Proteasome assembly chaperone 2 (CG12321-RA) in Drosophila melanogaster

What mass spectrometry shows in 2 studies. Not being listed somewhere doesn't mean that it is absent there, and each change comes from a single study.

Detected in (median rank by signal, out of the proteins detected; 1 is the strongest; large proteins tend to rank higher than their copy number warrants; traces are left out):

• head | no. 2100 of 5300 (1 study)

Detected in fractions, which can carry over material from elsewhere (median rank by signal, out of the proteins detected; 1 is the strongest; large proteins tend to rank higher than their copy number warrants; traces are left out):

• L2-4 cells, cytoplasm | no. 630 of 3300 (1 study)
• L2-4 cells, membranes | no. 1100 of 3900 (1 study)
• L2-4 cells, soluble nuclear extract | no. 1100 of 3800 (1 study)